Neurospora crassa tca-8 (Succinate--CoA ligase [ADP-forming] subunit alpha, mitochondrial)

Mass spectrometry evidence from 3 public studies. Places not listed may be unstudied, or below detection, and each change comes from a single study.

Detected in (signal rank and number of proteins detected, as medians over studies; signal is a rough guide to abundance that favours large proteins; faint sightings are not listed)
* cultured cells	no. 200 of 3200 (2 studies, 140 to 250)
* mycelium	no. 400 of 3600 (1 study)
* conidia	no. 490 of 3600 (1 study)